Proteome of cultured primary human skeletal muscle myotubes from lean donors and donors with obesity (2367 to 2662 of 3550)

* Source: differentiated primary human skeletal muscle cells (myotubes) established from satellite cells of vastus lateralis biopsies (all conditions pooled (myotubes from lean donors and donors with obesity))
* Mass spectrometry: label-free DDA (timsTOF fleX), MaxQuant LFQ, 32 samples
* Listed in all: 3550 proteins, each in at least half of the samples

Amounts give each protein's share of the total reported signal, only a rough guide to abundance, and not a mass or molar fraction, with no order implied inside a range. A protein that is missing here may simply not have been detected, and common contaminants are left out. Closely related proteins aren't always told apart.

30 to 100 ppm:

* ABCB7
* ABCD1
* ACADS
* ACE
* ACOT8
* ACOX2
* ACOX3
* ACTL6A
* AFDN
* AIFM2
* ALG2
* ANGPTL2
* ANP32E
* ARAP1
* ARFGEF1
* ARFIP1
* ARHGAP35
* ARIH1
* ATAD1
* ATG3
* ATP2C1
* ATP6V1F
* ATXN2
* B4GALT1
* BAG6
* BIRC6
* C11orf54
* CALHM2
* CCDC124
* CCDC93
* CCNDBP1
* CD248
* CFAP20
* CHMP6
* CISD1
* CLDN11
* CLINT1
* CLPB
* CLPP
* CMC1
* CNPY4
* COG3
* COL18A1
* COL5A2
* COMMD1
* COMMD3
* COMMD5
* COMMD6
* CPM
* CPSF2
* CRELD1
* CSK
* CTBP1
* CUTC
* DAGLB
* DBT
* DCAKD
* DCBLD2
* DCN
* DCTN5
* DDX3Y
* DECR2
* DGKA
* DHCR24
* DHRS7B
* DIAPH1
* DIS3
* DNMBP
* DOCK7
* DPM3
* DSG2
* DTNA/DTNB
* DTYMK
* DYNLL2
* ELMO2
* EML3
* ERLEC1
* EXOC1
* EXOC5
* EXOC7
* EXOG
* FAM114A2
* FNDC3A
* FTO
* FUNDC2
* GALM
* GALNS
* GALNT7
* GAMT
* GAPVD1
* GATD1
* GCLC
* GIT1
* GNL1
* GOLGA5
* GON7
* GPR176
* GPX7
* GSK3A
* GSK3B
* GSTT1
* GTPBP4
* HAGH
* HCFC1
* HEATR5A
* HIF1AN
* HIP1
* HMGB2
* HMOX2
* HS1BP3
* HS2ST1
* HSPA12A
* HSPBP1
* HSPG2
* IFIT1
* IFIT3
* IFITM1/IFITM2/IFITM3
* IL6ST
* IPO4
* ITSN1
* KDELR2
* KIF2A
* KLHL41
* LACC1
* LAMA4
* LANCL2
* LLGL1
* LPCAT3
* LRP10
* LRRC32
* LRRC57
* LSM4
* LUC7L2
* LUC7L3
* LUM
* LYPLA2
* MAGOHB/MAGOH
* MAP2K1
* MAP7D1
* MCEE
* MEMO1
* MFGE8
* MGMT
* MINDY3
* MIX23
* MLYCD
* MMGT1
* MMS19
* MOB1A/MOB1B
* MPC2
* MRPL19
* MRPL50
* MRPL9
* MRPS22
* MT-ND5
* MTOR
* MYD88
* MYL4
* NASP
* NAT10
* NAXD
* NCSTN
* NDFIP1
* NDRG3
* NDUFAF2
* NDUFB7
* NFKB1
* NFU1
* NLN
* NMD3
* NT5DC1
* NUBP2
* NUDT2
* NUDT9
* NUP37
* NXN
* OSBPL9
* PCNP
* PCYT2
* PDHX
* PEF1
* PIGK
* PIGT
* PIK3C3
* PKN1
* PLEKHF1
* PMVK
* PNPLA6
* POGLUT1
* POLR2H
* PPCS
* PPM1A
* PPP1R18
* PPP1R21
* PPP2R5E
* PRKAG1
* PRMT5
* PRPF6
* PRPS2
* PRPSAP2
* PRRX1/PRRX2
* PRUNE2
* PSMG2
* PTGES2
* PTGFRN
* PTGS1
* PTK2
* PTK7
* PTPN12
* PTPN23
* PYM1
* RAB22A
* RAB31
* RAB35
* RABAC1
* RABGGTB
* RABL3
* RALGAPB
* RANBP3
* RAPH1
* RBBP9
* RPL7L1
* RPS4Y1
* RPS6KA3
* RRM2B
* RRP12
* SAR1B
* SASH1
* SCRN2
* SDF4
* SEC62
* SELENOF
* SELENOM
* SERPING1
* SF3A3
* SGTB
* SH3PXD2B
* SHPK
* SIGMAR1
* SLC30A1
* SLC38A7
* SMCHD1
* SNX27
* SOAT1
* SP100
* SRA1
* SRGAP2/SRGAP2B/SRGAP2C
* SRP19
* SRR
* STEAP4
* STMN1
* STRN3
* STX4
* STX8
* STXBP5
* SULT1A4/SULT1A3
* SYNC
* TAMM41
* TAP1
* TAP2
* TBC1D13
* TBC1D23
* TBC1D24
* TBCE
* TCEA1
* TEX264
* TFAM
* THBS1
* THUMPD1
* TMBIM1
* TMEM30A
* TMX2
* TNNC1
* TOM1L2
* TOR1A
* TRAPPC5
* TRIM21
* UBA5
* UBE2Z
* UBE3C
* UBLCP1
* UFSP2
* UQCRQ
* VCPIP1
* VPS25
* VPS26B
* VPS33A
* VPS37A
* WASHC2A/WASHC2C
* WFS1
* YAP1
* YES1
* YME1L1
* YTHDF3/YTHDF1
* ZNF326
* ZNF428